# Myorg (Myogenesis-regulating glycosidase) in Rattus norvegicus [D4AE63]

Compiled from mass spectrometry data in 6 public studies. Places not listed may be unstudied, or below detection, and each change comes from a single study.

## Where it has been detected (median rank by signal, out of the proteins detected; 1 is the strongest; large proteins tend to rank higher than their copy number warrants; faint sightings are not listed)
- spinal cord; rank 2900 of 6900 (2 studies, 2200 to 3700)
- frontal cortex; rank 3800 of 6700 (1 study)
- heart; rank 4100 of 6700 (1 study)
- liver; rank 3900 of 5900 (2 studies, 3200 to 4600)